LOC101886015 – Protein diaphanous homolog 1-like in Danio rerio

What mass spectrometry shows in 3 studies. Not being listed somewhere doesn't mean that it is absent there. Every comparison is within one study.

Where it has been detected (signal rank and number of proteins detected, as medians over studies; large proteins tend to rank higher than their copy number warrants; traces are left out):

- liver  rank 2100 of 5200 (1 study)
- sperm  rank 2200 of 4700 (1 study)
- embryo  rank 4700 of 7700 (1 study)